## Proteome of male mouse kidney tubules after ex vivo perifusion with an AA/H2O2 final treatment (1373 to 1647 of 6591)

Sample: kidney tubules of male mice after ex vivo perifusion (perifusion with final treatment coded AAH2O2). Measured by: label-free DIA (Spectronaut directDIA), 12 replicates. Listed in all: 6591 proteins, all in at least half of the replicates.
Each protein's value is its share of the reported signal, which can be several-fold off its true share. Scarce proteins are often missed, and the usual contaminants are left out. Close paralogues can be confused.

gene,description,abundance (ppm)
Tars2,"Threonine--tRNA ligase, mitochondrial",78
Fhl1,Four and a half LIM domains protein 1,78
Cald1,Caldesmon 1,78
Mfsd4b5,Major facilitator superfamily domain containing 4B5,78
Anxa5,Annexin A5,78
Mesd,LRP chaperone MESD,78
Tmt1a2,Methyltransferase like 7A2,78
Parva,Alpha-parvin,78
Poldip2,Polymerase delta-interacting protein 2,78
Gm4952,Glycine N-acyltransferase-like protein,78
Dnajb11,DnaJ homolog subfamily B member 11,78
Gdi2,Rab GDP dissociation inhibitor beta,77
Letmd1,LETM1 domain-containing protein 1,77
Spta1,"Spectrin alpha chain, erythrocytic 1",77
Uggt1,UDP-glucose:glycoprotein glucosyltransferase 1,77
Chmp1a,Charged multivesicular body protein 1a,77
Copb2,Coatomer subunit beta',77
Mapre1,Microtubule-associated protein RP/EB family member 1,77
Yes1,Tyrosine-protein kinase Yes,77
Coa7,Cytochrome c oxidase assembly factor 7,77
Mcat,"Malonyl-CoA-acyl carrier protein transacylase, mitochondrial",76
Zmpste24,CAAX prenyl protease 1 homolog,76
Qars1,Glutamine--tRNA ligase,76
Srsf6,Serine/arginine-rich splicing factor 6,76
Ankhd1,Ankyrin repeat and KH domain containing 1,76
Tmem11,"Transmembrane protein 11, mitochondrial",76
Aif1l,Allograft inflammatory factor 1-like,76
Sub1,Activated RNA polymerase II transcriptional coactivator p15,76
Dnajc19,Mitochondrial import inner membrane translocase subunit TIM14,76
Naga,Alpha-N-acetylgalactosaminidase,76
Yars1,"Tyrosine--tRNA ligase, cytoplasmic",76
Cops6,COP9 signalosome complex subunit 6,75
Cbr3,Carbonyl reductase [NADPH] 3,75
Acot11,Acyl-coenzyme A thioesterase 11,75
Echdc1,Ethylmalonyl-CoA decarboxylase,75
Sypl1,Synaptophysin-like protein 1,75
Coro1b,Coronin-1B,75
Hdhd2,Haloacid dehalogenase-like hydrolase domain-containing protein 2,75
Psmd1,26S proteasome non-ATPase regulatory subunit 1,75
Mrpl19,Large ribosomal subunit protein bL19m,75
Coq5,"2-methoxy-6-polyprenyl-1,4-benzoquinol methylase, mitochondrial",75
Dhodh,"Dihydroorotate dehydrogenase (quinone), mitochondrial",75
Mrps10,Small ribosomal subunit protein uS10m,75
Eif4e,Eukaryotic translation initiation factor 4E,75
Synpo,Synaptopodin,75
Ndufaf3,NADH dehydrogenase [ubiquinone] 1 alpha subcomplex assembly factor 3,74
Mbnl2,Muscleblind-like protein 2,74
Cd63,CD63 antigen,74
Gnai1,Guanine nucleotide-binding protein G(i) subunit alpha-1,74
Reg3b,Regenerating islet-derived protein 3-beta,74
Gnas,Guanine nucleotide-binding protein G(s) subunit alpha isoforms XLas,74
Dad1,Dolichyl-diphosphooligosaccharide--protein glycosyltransferase subunit DAD1,74
Rdh13,Retinol dehydrogenase 13,74
Mrps33,Small ribosomal subunit protein mS33,74
Mrpl43,Large ribosomal subunit protein mL43,74
Rps15,Small ribosomal subunit protein uS19,74
Psmd3,26S proteasome non-ATPase regulatory subunit 3,74
Yme1l1,ATP-dependent zinc metalloprotease YME1L1,74
Nln,"Neurolysin, mitochondrial",74
Adk,Adenosine kinase,74
Ralb,Ras-related protein Ral-B,74
Sgpp1,Sphingosine-1-phosphate phosphatase 1,74
Podxl,Podocalyxin,74
Armc10,Armadillo repeat-containing protein 10,73
Sec24c,"SEC24 homolog C, COPII coat complex component",73
Srp68,Signal recognition particle subunit SRP68,73
Nherf2,Na(+)/H(+) exchange regulatory cofactor NHE-RF2,73
Rmdn3,Regulator of microtubule dynamics protein 3,73
Ppm1h,Protein phosphatase 1H,73
Slc6a6,Sodium- and chloride-dependent taurine transporter,73
Galk1,Galactokinase,73
Timm8a1,Mitochondrial import inner membrane translocase subunit Tim8 A,73
Crip1,Cysteine-rich protein 1,73
Vps29,Vacuolar protein sorting-associated protein 29,73
Ppcs,Phosphopantothenate--cysteine ligase,73
Tmco1,Calcium load-activated calcium channel,73
Tpmt,Thiopurine S-methyltransferase,73
Sephs1,"Selenide, water dikinase 1",73
Ergic3,Endoplasmic reticulum-Golgi intermediate compartment protein 3,73
Mrpl37,Large ribosomal subunit protein mL37,73
Maob,Amine oxidase [flavin-containing] B,73
Actn1,Alpha-actinin-1,72
Vdac3,Non-selective voltage-gated ion channel VDAC3,72
Gmps,GMP synthase [glutamine-hydrolyzing],72
Mocs3,Adenylyltransferase and sulfurtransferase MOCS3,72
Afg3l1,Mitochondrial inner membrane m-AAA protease component AFG3L1,72
Tmem254,Transmembrane protein 254,72
Ppm1a,Protein phosphatase 1A,72
Mtnd1,NADH-ubiquinone oxidoreductase chain 1,72
Vars1,Valine--tRNA ligase,72
Nif3l1,NIF3-like protein 1,72
Gcsh,"Glycine cleavage system H protein, mitochondrial",72
Ctsa,Lysosomal protective protein,72
Cdh1,Cadherin-1,72
Klc4,Kinesin light chain 4,72
Acss3,"Acyl-CoA synthetase short-chain family member 3, mitochondrial",72
Gfer,FAD-linked sulfhydryl oxidase ALR,72
Stard10,START domain-containing protein 10,71
Gstt3,Glutathione S-transferase theta-3,71
Cox7a2l,"Cytochrome c oxidase subunit 7A2-like, mitochondrial",71
Ca5b,"Carbonic anhydrase 5B, mitochondrial",71
Ak1,Adenylate kinase isoenzyme 1,71
Tom1l2,TOM1-like protein 2,71
Rsu1,Ras suppressor protein 1,71
Slc12a7,Solute carrier family 12 member 7,71
Gorasp2,Golgi reassembly-stacking protein 2,71
Tdrkh,Tudor and KH domain-containing protein,71
Erlin1,Erlin-1,70
Hmga1,High mobility group protein HMG-I/HMG-Y,70
Nars1,"Asparagine--tRNA ligase, cytoplasmic",70
Rnh1,Ribonuclease inhibitor,70
Mrps30,Large ribosomal subunit protein mL65,70
Prpf8,Pre-mRNA-processing-splicing factor 8,70
Fam210b,"Protein FAM210B, mitochondrial",70
Scfd1,Sec1 family domain-containing protein 1,70
Asah1,Acid ceramidase,70
Dnase1,Deoxyribonuclease-1,70
Kdm1a,Lysine-specific histone demethylase 1A,70
Sarnp,SAP domain-containing ribonucleoprotein,70
Gars1,Glycine--tRNA ligase,70
Rab5a,Ras-related protein Rab-5A,70
Sccpdh,Saccharopine dehydrogenase-like oxidoreductase,70
Timm50,Mitochondrial import inner membrane translocase subunit TIM50,70
Pcyt2,Ethanolamine-phosphate cytidylyltransferase,70
Mrps23,Small ribosomal subunit protein mS23,69
Rufy3,Protein RUFY3,69
Arglu1,Arginine and glutamate-rich protein 1,69
Ccs,Copper chaperone for superoxide dismutase,69
Slco1a6,Solute carrier organic anion transporter family member 1A6,69
Slc25a51,Mitochondrial nicotinamide adenine dinucleotide transporter SLC25A51,69
Dap3,Small ribosomal subunit protein mS29,69
Dctn3,Dynactin subunit 3,69
Cul1,Cullin-1,68
Pex10,Peroxisome biogenesis factor 10,68
Ccz1,Vacuolar fusion protein CCZ1 homolog,68
Emc4,ER membrane protein complex subunit 4,68
Rps28,Small ribosomal subunit protein eS28,68
Zzef1,Zinc finger ZZ-type and EF-hand domain-containing protein 1,68
Cab39,Calcium-binding protein 39,68
Ush1c,Harmonin,68
Arpp19,cAMP-regulated phosphoprotein 19,68
Cluh,Clustered mitochondria protein homolog,68
Slirp,"SRA stem-loop-interacting RNA-binding protein, mitochondrial",68
Hras,GTPase HRas,68
Ccdc25,Coiled-coil domain-containing protein 25,68
Rab35,Ras-related protein Rab-35,68
Ide,Insulin-degrading enzyme,68
G3bp2,Ras GTPase-activating protein-binding protein 2,68
Ppa1,Inorganic pyrophosphatase,68
Lamtor1,Ragulator complex protein LAMTOR1,68
Nat8f5,Probable N-acetyltransferase family 8 member 5,68
Mat2b,Methionine adenosyltransferase 2 subunit beta,68
Septin11,Septin-11,67
Cfl2,Cofilin-2,67
Ldah,Lipid droplet-associated hydrolase,67
Manba,Beta-mannosidase,67
Cfl1,Cofilin-1,67
Lama1,Laminin subunit alpha-1,67
Htatip2,Protein HTATIP2,67
Slc51b,Organic solute transporter subunit beta,67
Flot2,Flotillin-2,67
Mrpl15,Large ribosomal subunit protein uL15m,67
Uqcc2,Ubiquinol-cytochrome c reductase complex assembly factor 2,67
Ttc36,Tetratricopeptide repeat protein 36,67
Cbs,Cystathionine beta-synthase,67
Nucks1,Nuclear ubiquitous casein and cyclin-dependent kinase substrate 1,67
Aspa,Aspartoacylase,67
Lclat1,Lysocardiolipin acyltransferase 1,67
Tpm2,Tropomyosin beta chain,66
Surf4,Surfeit locus protein 4,66
Sco2,"Protein SCO2 homolog, mitochondrial",66
Apeh,Acylamino-acid-releasing enzyme,66
Cisd2,CDGSH iron-sulfur domain-containing protein 2,66
Rps24,Small ribosomal subunit protein eS24,66
Prodh2,Hydroxyproline dehydrogenase,66
Mtg1,Mitochondrial ribosome-associated GTPase 1,66
Etfrf1,Electron transfer flavoprotein regulatory factor 1,66
Mrps27,Small ribosomal subunit protein mS27,66
Hnrnpr,Heterogeneous nuclear ribonucleoprotein R,66
Nipsnap3b,Protein NipSnap homolog 3B,66
Mrps7,Small ribosomal subunit protein uS7m,66
Hnrnpab,Heterogeneous nuclear ribonucleoprotein A/B,66
Pfn2,Profilin-2,66
Atpaf1,ATP synthase mitochondrial F1 complex assembly factor 1,66
Samd9l,Sterile alpha motif domain-containing protein 9-like,66
Coro1c,Coronin-1C,66
Rbbp9,Serine hydrolase RBBP9,66
Pfkp,"ATP-dependent 6-phosphofructokinase, platelet type",66
Camk2d,Calcium/calmodulin-dependent protein kinase type II subunit delta,65
Yars2,"Tyrosine--tRNA ligase, mitochondrial",65
Rhot1,Mitochondrial Rho GTPase 1,65
Mep1b,Meprin A subunit beta,65
Galc,Galactocerebrosidase,65
Mthfsl,5-formyltetrahydrofolate cyclo-ligase,65
Txnl1,Thioredoxin-like protein 1,65
Copb1,Coatomer subunit beta,65
Sgta,Small glutamine-rich tetratricopeptide repeat-containing protein alpha,65
Mal2,Protein MAL2,65
Timm21,Mitochondrial import inner membrane translocase subunit Tim21,65
Pxn,Paxillin,65
Eif3d,Eukaryotic translation initiation factor 3 subunit D,65
Rer1,Protein RER1,65
Pitpnb,Phosphatidylinositol transfer protein beta isoform,65
Psma6,Proteasome subunit alpha type-6,65
Acsf2,"Medium-chain acyl-CoA ligase ACSF2, mitochondrial",65
Cst3,Cystatin-C,65
Pfkm,"ATP-dependent 6-phosphofructokinase, muscle type",65
Mapk1,Mitogen-activated protein kinase 1,65
Hint2,Adenosine 5'-monophosphoramidase HINT2,65
Galnt3,Polypeptide N-acetylgalactosaminyltransferase 3,65
Snrpa1,U2 small nuclear ribonucleoprotein A',64
Rbbp4,Histone-binding protein RBBP4,64
Pgrmc2,Membrane-associated progesterone receptor component 2,64
Pbld1,Phenazine biosynthesis-like domain-containing protein 1,64
Ndufb1,NADH dehydrogenase [ubiquinone] 1 beta subcomplex subunit 1,64
Agpat3,1-acyl-sn-glycerol-3-phosphate acyltransferase gamma,64
Mpv17,Mitochondrial inner membrane protein Mpv17,64
Surf1,Surfeit locus protein 1,64
Eps15l1,Epidermal growth factor receptor substrate 15-like 1,64
Vill,Villin-like protein,64
Psmb3,Proteasome subunit beta type-3,64
Atp9a,Probable phospholipid-transporting ATPase IIA,64
Rdh14,Retinol dehydrogenase 14,64
Ephx1,Epoxide hydrolase 1,64
U2af1,Splicing factor U2AF 35 kDa subunit,64
Mrps15,Small ribosomal subunit protein uS15m,63
Hycc2,Hyccin 2,63
Hnrnpl,Heterogeneous nuclear ribonucleoprotein L,63
Pfkl,"ATP-dependent 6-phosphofructokinase, liver type",63
Entpd5,Ectonucleoside triphosphate diphosphohydrolase 5,63
Mcee,"Methylmalonyl-CoA epimerase, mitochondrial",63
Mapre3,Microtubule-associated protein RP/EB family member 3,63
Map2k1,Dual specificity mitogen-activated protein kinase kinase 1,63
Larp4,La-related protein 4,63
Rdh16f2,Cis-retinol/3alpha hydroxysterol short-chain dehydrogenase-like protein,63
Epb41l1,Band 4.1-like protein 1,63
Iars1,"Isoleucine--tRNA ligase, cytoplasmic",63
Golga2,Golgin subfamily A member 2,63
Cebpzos,Protein CEBPZOS,63
Man2b1,Lysosomal alpha-mannosidase,63
Macrod1,ADP-ribose glycohydrolase MACROD1,63
Slc22a4,Solute carrier family 22 member 4,63
Atp13a1,Endoplasmic reticulum transmembrane helix translocase,63
Tango2,Transport and Golgi organization 2 homolog,63
Ndufaf2,NADH dehydrogenase [ubiquinone] 1 alpha subcomplex assembly factor 2,63
Mat2a,S-adenosylmethionine synthase isoform type-2,63
Myo5b,Unconventional myosin-Vb,63
Slc6a20b,Sodium- and chloride-dependent transporter XTRP3B,62
Mybbp1a,Myb-binding protein 1A,62
Mrps12,Small ribosomal subunit protein uS12m,62
Rab11fip5,Rab11 family-interacting protein 5,62
Mtres1,Mitochondrial transcription rescue factor 1,62
Puf60,Poly(U)-binding-splicing factor PUF60,62
Txndc5,Thioredoxin domain-containing protein 5,62
Slco1a1,Solute carrier organic anion transporter family member 1A1,62
Snx12,Sorting nexin-12,62
Man1b1,"Endoplasmic reticulum mannosyl-oligosaccharide 1,2-alpha-mannosidase",62
Ap2a1,AP-2 complex subunit alpha-1,62
Mavs,Mitochondrial antiviral-signaling protein,62
Sbds,Ribosome maturation protein SBDS,62
Mrpl54,Large ribosomal subunit protein mL54,62
Rexo2,"Oligoribonuclease, mitochondrial",62
Mrpl34,Large ribosomal subunit protein bL34m,62
Plekhd1,Pleckstrin homology domain-containing family D member 1,62
Abracl,Costars family protein ABRACL,62
Metap2,Methionine aminopeptidase 2,61
Psme2,Proteasome activator complex subunit 2,61
Ptcd3,Small ribosomal subunit protein mS39,61
Slc12a6,Solute carrier family 12 member 6,61
Cyb5r1,NADH-cytochrome b5 reductase 1,61
Clcn5,H(+)/Cl(-) exchange transporter 5,61
Slc44a2,Choline transporter-like protein 2,61
Ap1m1,AP-1 complex subunit mu-1,61
Pafah2,"Platelet-activating factor acetylhydrolase 2, cytoplasmic",61
Dhrs3,Short-chain dehydrogenase/reductase 3,61